## Monocyte differentiation antigen CD14 (CD14) in Bos taurus

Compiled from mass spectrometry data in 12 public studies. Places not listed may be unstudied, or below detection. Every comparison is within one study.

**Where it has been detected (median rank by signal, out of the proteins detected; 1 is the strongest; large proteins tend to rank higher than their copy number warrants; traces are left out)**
  cottage cheese (microbial community with Bos taurus) [no. 69 of 700 (1 study)]
  yogurt (microbial community with Bos taurus) [no. 63 of 580 (1 study)]
  kefir (microbial community with Bos taurus) [no. 55 of 390 (1 study)]
  sour cream (microbial community with Bos taurus) [no. 56 of 400 (1 study)]
  Brie cheese (microbial community with Bos taurus) [no. 120 of 1400 (1 study)]
  milk (Bos mutus with Bos taurus) [no. 79 of 410 (1 study)]
  milk [no. 85 of 400 (3 studies, 49 to 110)]
  blood serum [no. 170 of 400 (1 study)]
  milk somatic cells [no. 690 of 1500 (1 study)]
  submandibular gland [no. 1900 of 3100 (1 study)]
  rumen epithelium [no. 2100 of 3000 (1 study)]

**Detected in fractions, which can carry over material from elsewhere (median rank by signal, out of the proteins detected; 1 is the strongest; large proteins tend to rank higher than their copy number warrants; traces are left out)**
  infant formula, extracellular vesicles [no. 60 of 480 (1 study)]
  milk, extracellular vesicles [no. 76 of 500 (2 studies, 59 to 93)]
  seminal plasma, extracellular vesicles [no. 330 of 1800 (1 study)]

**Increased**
  culture medium of knee articular cartilage explants from 1-2-week-old calves | TNFα/IL-6/sIL-6R cytokines vs untreated | 40x (n=3)
  culture medium of knee articular cartilage explants from 1-2-week-old calves | injury plus cytokines vs untreated | 67x (n=3)
  small extracellular vesicles isolated by ultracentrifugation from foetal bovine serum | heat inactivation after EV depletion vs no heat inactivation | 2.7x (n=3)

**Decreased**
  culture medium of knee articular cartilage explants from 1-2-week-old calves | dexamethasone vs none, both with cytokines | 2.5x (n=3)
  culture medium of knee articular cartilage explants from 1-2-week-old calves | dexamethasone vs none, both with injury plus cytokines | 2x (n=3)